== Cytosolic calcium-binding protein 2 (CCaP2) in Arabidopsis thaliana ==

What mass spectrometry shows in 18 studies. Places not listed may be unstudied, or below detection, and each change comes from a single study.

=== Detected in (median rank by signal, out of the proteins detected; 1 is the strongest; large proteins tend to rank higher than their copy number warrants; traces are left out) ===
  seedling: rank 1700 of 5200 (8 studies, middle half 480 to 2100)
  root: rank 2400 of 6200 (2 studies, 710 to 4100)
  shoot: rank 2000 of 3800 (2 studies, 1400 to 2600)
  whole plant: rank 2300 of 4900 (3 studies, 930 to 5300)

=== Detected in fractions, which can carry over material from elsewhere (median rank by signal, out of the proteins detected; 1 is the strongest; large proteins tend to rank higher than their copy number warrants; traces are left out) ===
  seedling, heat-stable proteome: rank 17 of 650 (1 study)
  hypocotyl, cytosol: rank 64 of 2900 (1 study)

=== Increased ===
  rosette leaves of Arabidopsis thaliana Col-0 plants; combined high light and chilling stress (72 h) vs control conditions, in Col-0: 2.5x (n=3)
  rosettes of Arabidopsis thaliana Col-0 plants grown in 12 h light/12 h dark; lhy cca1 mutant vs wild type, both at 15 min twilight: 2.5x (n=4)
  Arabidopsis thaliana Col-0 plants; carbon starvation vs control with carbon: 2.2x (n=4)
  Arabidopsis thaliana plants; carbon starvation vs control with carbon, in atg7 knockout: 1.5x (n=4)
  Arabidopsis thaliana plants; carbon starvation vs control with carbon, in atg8 nine-gene mutant: 1.6x (n=4)

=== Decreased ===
  leaves of mature rosette of Arabidopsis thaliana; ciaf1-1 mutant vs wild type Col-0: 1.4x (n=2)
  whole seedlings of Arabidopsis thaliana Col-0 grown 3 days in the dark; 24 h white light vs 0 h (etiolated): 1.8x (n=3)
  whole seedlings of Arabidopsis thaliana Col-0 grown 3 days in the dark; 48 h white light vs 0 h (etiolated): 2.9x (n=3)
  whole seedlings of Arabidopsis thaliana Col-0 grown 3 days in the dark; 72 h white light vs 0 h (etiolated): 4.4x (n=3)
  whole seedlings of Arabidopsis thaliana Col-0 grown 3 days in the dark; 96 h white light vs 0 h (etiolated): 5.5x (n=3)
  6-day-old Arabidopsis thaliana Col-0 seedlings; lincomycin vs untreated, in Col-0: 1.7x (n=3)
  6-day-old Arabidopsis thaliana gun1-102 mutant seedlings; lincomycin vs untreated, in gun1-102 mutant: 2.4x (n=3)